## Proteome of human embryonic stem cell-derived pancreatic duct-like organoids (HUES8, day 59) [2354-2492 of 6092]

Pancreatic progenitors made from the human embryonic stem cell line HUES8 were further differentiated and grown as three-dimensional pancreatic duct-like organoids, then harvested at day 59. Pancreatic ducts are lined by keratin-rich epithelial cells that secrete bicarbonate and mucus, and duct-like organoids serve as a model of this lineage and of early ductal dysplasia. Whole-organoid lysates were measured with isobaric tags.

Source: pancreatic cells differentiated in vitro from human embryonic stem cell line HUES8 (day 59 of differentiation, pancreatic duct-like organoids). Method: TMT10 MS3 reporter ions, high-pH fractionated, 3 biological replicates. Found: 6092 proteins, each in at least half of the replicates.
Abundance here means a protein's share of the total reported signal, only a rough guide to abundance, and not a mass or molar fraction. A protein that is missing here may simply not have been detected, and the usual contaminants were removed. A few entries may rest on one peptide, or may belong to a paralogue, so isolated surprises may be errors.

2354. MRPL47 (Large ribosomal subunit protein uL29m) [Q9HD33] — 43 ppm
2355. SLC4A1AP (Kanadaptin) [Q9BWU0] — 43 ppm
2356. ARHGAP18 (Rho GTPase-activating protein 18) [Q8N392] — 43 ppm
2357. CWF19L1 (CWF19-like protein 1) [Q69YN2] — 43 ppm
2358. IMPAD1 — 43 ppm
2359. RHOC (Rho-related GTP-binding protein RhoC) [P08134] — 43 ppm
2360. PTCD3 (Small ribosomal subunit protein mS39) [Q96EY7] — 43 ppm
2361. TNPO3 (Transportin-3) [Q9Y5L0] — 43 ppm
2362. NUP37 (Nucleoporin Nup37) [Q8NFH4] — 43 ppm
2363. MRPS27 (Small ribosomal subunit protein mS27) [Q92552] — 42 ppm
2364. MRPS23 (Small ribosomal subunit protein mS23) [Q9Y3D9] — 42 ppm
2365. RAB21 (Ras-related protein Rab-21) [Q9UL25] — 42 ppm
2366. AKT1 (RAC-alpha serine/threonine-protein kinase) [P31749] — 42 ppm
2367. TRIP6 (Thyroid receptor-interacting protein 6) [Q15654] — 42 ppm
2368. TBRG4 (FAST kinase domain-containing protein 4) [Q969Z0] — 42 ppm
2369. GALC (Galactocerebrosidase) [P54803] — 42 ppm
2370. GRSF1 (G-rich sequence factor 1) [Q12849] — 42 ppm
2371. LPCAT1 (Lysophosphatidylcholine acyltransferase 1) [Q8NF37] — 42 ppm
2372. SF3B4 (Splicing factor 3B subunit 4) [Q15427] — 42 ppm
2373. FAHD2A (Oxaloacetate tautomerase FAHD2A, mitochondrial) [Q96GK7] — 42 ppm
2374. NELFB (Negative elongation factor B) [Q8WX92] — 42 ppm
2375. HSPA2 (Heat shock-related 70 kDa protein 2) [P54652] — 42 ppm
2376. ITGB4 (Integrin beta-4) [P16144] — 42 ppm
2377. RRP9 (U3 small nucleolar RNA-interacting protein 2) [O43818] — 42 ppm
2378. LAMTOR2 (Ragulator complex protein LAMTOR2) [Q9Y2Q5] — 42 ppm
2379. CLNS1A (Methylosome subunit pICln) [P54105] — 42 ppm
2380. SMARCD1 (SWI/SNF-related matrix-associated actin-dependent regulator of chromatin subfamily D member 1) [Q96GM5] — 42 ppm
2381. WAPAL — 42 ppm
2382. TMSB10 (Thymosin beta-10) [P63313] — 42 ppm
2383. AK4 (Adenylate kinase 4, mitochondrial) [P27144] — 42 ppm
2384. MMS19 (MMS19 nucleotide excision repair protein homolog) [Q96T76] — 42 ppm
2385. AKAP17A (A-kinase anchor protein 17A) [Q02040] — 42 ppm
2386. CECR5 — 42 ppm
2387. GOSR1 (Golgi SNAP receptor complex member 1) [O95249] — 42 ppm
2388. ATP13A1 (Endoplasmic reticulum transmembrane helix translocase) [Q9HD20] — 42 ppm
2389. COQ9 (Ubiquinone biosynthesis protein COQ9, mitochondrial) [O75208] — 42 ppm
2390. IDH3B (Isocitrate dehydrogenase [NAD] subunit beta, mitochondrial) [O43837] — 42 ppm
2391. TAX1BP3 (Tax1-binding protein 3) [O14907] — 42 ppm
2392. HIF1AN (Hypoxia-inducible factor 1-alpha inhibitor) [Q9NWT6] — 42 ppm
2393. REPS1 (RalBP1-associated Eps domain-containing protein 1) [Q96D71] — 41 ppm
2394. RNF214 (RING finger protein 214) [Q8ND24] — 41 ppm
2395. UBE4A (Ubiquitin conjugation factor E4 A) [Q14139] — 41 ppm
2396. MGST3 (Glutathione S-transferase 3, mitochondrial) [O14880] — 41 ppm
2397. ZMAT2 (Zinc finger matrin-type protein 2) [Q96NC0] — 41 ppm
2398. TFF2 (Trefoil factor 2) [Q03403] — 41 ppm
2399. RABEP1 (Rab GTPase-binding effector protein 1) [Q15276] — 41 ppm
2400. PPFIBP1 (Liprin-beta-1) [Q86W92] — 41 ppm
2401. GALNT1 (Polypeptide N-acetylgalactosaminyltransferase 1) [Q10472] — 41 ppm
2402. NUDT11 (Diphosphoinositol polyphosphate phosphohydrolase 3-beta) [Q96G61] — 41 ppm
2403. STK24 (Serine/threonine-protein kinase 24) [Q9Y6E0] — 41 ppm
2404. CNOT10 (CCR4-NOT transcription complex subunit 10) [Q9H9A5] — 41 ppm
2405. DNPEP (Aspartyl aminopeptidase) [Q9ULA0] — 41 ppm
2406. PARVA (Alpha-parvin) [Q9NVD7] — 41 ppm
2407. PLEKHA6 (Pleckstrin homology domain-containing family A member 6) [Q9Y2H5] — 41 ppm
2408. BCKDHB (2-oxoisovalerate dehydrogenase subunit beta, mitochondrial) [P21953] — 41 ppm
2409. VPS33A (Vacuolar protein sorting-associated protein 33A) [Q96AX1] — 41 ppm
2410. QRICH1 (Transcriptional regulator QRICH1) [Q2TAL8] — 41 ppm
2411. FAH (Fumarylacetoacetase) [P16930] — 41 ppm
2412. PLEKHA7 (Pleckstrin homology domain-containing family A member 7) [Q6IQ23] — 41 ppm
2413. WDR6 (tRNA (34-2'-O)-methyltransferase regulator WDR6) [Q9NNW5] — 41 ppm
2414. ITGA3 (Integrin alpha-3) [P26006] — 41 ppm
2415. PPM1A (Protein phosphatase 1A) [P35813] — 41 ppm
2416. GNG5 (Guanine nucleotide-binding protein G(I)/G(S)/G(O) subunit gamma-5) [P63218] — 41 ppm
2417. COX17 (Cytochrome c oxidase copper chaperone) [Q14061] — 41 ppm
2418. PPWD1 (Peptidylprolyl isomerase domain and WD repeat-containing protein 1) [Q96BP3] — 41 ppm
2419. TMEM43 (Transmembrane protein 43) [Q9BTV4] — 41 ppm
2420. ARL2 (ADP-ribosylation factor-like protein 2) [P36404] — 40 ppm
2421. RIC8A (Chaperone Ric-8A) [Q9NPQ8] — 40 ppm
2422. COX7C (Cytochrome c oxidase subunit 7C, mitochondrial) [P15954] — 40 ppm
2423. UACA (Uveal autoantigen with coiled-coil domains and ankyrin repeats) [Q9BZF9] — 40 ppm
2424. AMOTL2 (Angiomotin-like protein 2) [Q9Y2J4] — 40 ppm
2425. PTPN6 (Tyrosine-protein phosphatase non-receptor type 6) [P29350] — 40 ppm
2426. MPHOSPH10 (U3 small nucleolar ribonucleoprotein protein MPP10) [O00566] — 40 ppm
2427. USP24 (Ubiquitin carboxyl-terminal hydrolase 24) [Q9UPU5] — 40 ppm
2428. ACTR10 (Actin-related protein 10) [Q9NZ32] — 40 ppm
2429. NAV2 (Neuron navigator 2) [Q8IVL1] — 40 ppm
2430. IKBKAP — 40 ppm
2431. ELAC2 (Zinc phosphodiesterase ELAC protein 2) [Q9BQ52] — 40 ppm
2432. NBN (Nibrin) [O60934] — 40 ppm
2433. VCAN (Versican core protein) [P13611] — 40 ppm
2434. RAB4A (Ras-related protein Rab-4A) [P20338] — 40 ppm
2435. RBMS1 (RNA-binding motif, single-stranded-interacting protein 1) [P29558] — 40 ppm
2436. LGALSL (Galectin-related protein) [Q3ZCW2] — 40 ppm
2437. THOC7 (THO complex subunit 7) [Q6I9Y2] — 40 ppm
2438. DEPTOR (DEP domain-containing mTOR-interacting protein) [Q8TB45] — 40 ppm
2439. RCOR1 (REST corepressor 1) [Q9UKL0] — 40 ppm
2440. STX5 (Syntaxin-5) [Q13190] — 40 ppm
2441. NOL6 (Nucleolar protein 6) [Q9H6R4] — 40 ppm
2442. VAMP8 (Vesicle-associated membrane protein 8) [Q9BV40] — 40 ppm
2443. HID1 (Protein HID1) [Q8IV36] — 40 ppm
2444. HOOK2 (Protein Hook homolog 2) [Q96ED9] — 40 ppm
2445. CRYL1 (Lambda-crystallin homolog) [Q9Y2S2] — 40 ppm
2446. NUDT16 (U8 snoRNA-decapping enzyme) [Q96DE0] — 40 ppm
2447. HRSP12 — 39 ppm
2448. NDUFB5 (NADH dehydrogenase [ubiquinone] 1 beta subcomplex subunit 5, mitochondrial) [O43674] — 39 ppm
2449. MRPL38 (Large ribosomal subunit protein mL38) [Q96DV4] — 39 ppm
2450. FADS2 (Acyl-CoA 6-desaturase) [O95864] — 39 ppm
2451. SEPHS2 (Selenide, water dikinase 2) [Q99611] — 39 ppm
2452. TMF1 (TATA element modulatory factor) [P82094] — 39 ppm
2453. OARD1 (ADP-ribose glycohydrolase OARD1) [Q9Y530] — 39 ppm
2454. CRMP1 (Dihydropyrimidinase-related protein 1) [Q14194] — 39 ppm
2455. INTS1 (Integrator complex subunit 1) [Q8N201] — 39 ppm
2456. XRCC4 (DNA repair protein XRCC4) [Q13426] — 39 ppm
2457. FAM107B (Protein FAM107B) [Q9H098] — 39 ppm
2458. PPHLN1 (Periphilin-1) [Q8NEY8] — 39 ppm
2459. ZMYM3 (Zinc finger MYM-type protein 3) [Q14202] — 39 ppm
2460. THOC3 (THO complex subunit 3) [Q96J01] — 39 ppm
2461. UROD (Uroporphyrinogen decarboxylase) [P06132] — 39 ppm
2462. CDC34 (Ubiquitin-conjugating enzyme E2 R1) [P49427] — 39 ppm
2463. UBAP2 (Ubiquitin-associated protein 2) [Q5T6F2] — 39 ppm
2464. DCTN6 (Dynactin subunit 6) [O00399] — 39 ppm
2465. NOL11 (Nucleolar protein 11) [Q9H8H0] — 39 ppm
2466. GGPS1 (Geranylgeranyl pyrophosphate synthase) [O95749] — 39 ppm
2467. RBMS2 (RNA-binding motif, single-stranded-interacting protein 2) [Q15434] — 39 ppm
2468. NCAPD2 (Condensin complex subunit 1) [Q15021] — 39 ppm
2469. NUMB (Protein numb homolog) [P49757] — 39 ppm
2470. SGPL1 (Sphingosine-1-phosphate lyase 1) [O95470] — 39 ppm
2471. ASS1 (Argininosuccinate synthase) [P00966] — 39 ppm
2472. ENO2 (Gamma-enolase) [P09104] — 39 ppm
2473. MRPL19 (Large ribosomal subunit protein bL19m) [P49406] — 39 ppm
2474. FAM114A1 (Protein NOXP20) [Q8IWE2] — 39 ppm
2475. TRIOBP (TRIO and F-actin-binding protein) [Q9H2D6] — 38 ppm
2476. CISD1 (CDGSH iron-sulfur domain-containing protein 1) [Q9NZ45] — 38 ppm
2477. VPS18 (Vacuolar protein sorting-associated protein 18 homolog) [Q9P253] — 38 ppm
2478. STRN3 (Striatin-3) [Q13033] — 38 ppm
2479. MAPKAPK2 (MAP kinase-activated protein kinase 2) [P49137] — 38 ppm
2480. TIGAR (Fructose-2,6-bisphosphatase TIGAR) [Q9NQ88] — 38 ppm
2481. NDUFB4 (NADH dehydrogenase [ubiquinone] 1 beta subcomplex subunit 4) [O95168] — 38 ppm
2482. NOP10 (H/ACA ribonucleoprotein complex subunit 3) [Q9NPE3] — 38 ppm
2483. PDLIM4 (PDZ and LIM domain protein 4) [P50479] — 38 ppm
2484. PQBP1 (Polyglutamine-binding protein 1) [O60828] — 38 ppm
2485. SRPK1 (SRSF protein kinase 1) [Q96SB4] — 38 ppm
2486. TRRAP (Transformation/transcription domain-associated protein) [Q9Y4A5] — 38 ppm
2487. WDHD1 (WD repeat and HMG-box DNA-binding protein 1) [O75717] — 38 ppm
2488. FILIP1L (Filamin A-interacting protein 1-like) [Q4L180] — 38 ppm
2489. BCAT1 (Branched-chain-amino-acid aminotransferase, cytosolic) [P54687] — 38 ppm
2490. CLN5 (Bis(monoacylglycero)phosphate synthase CLN5) [O75503] — 38 ppm
2491. HACD3 (Very-long-chain (3R)-3-hydroxyacyl-CoA dehydratase 3) [Q9P035] — 38 ppm
2492. SEC62 (Translocation protein SEC62) [Q99442] — 38 ppm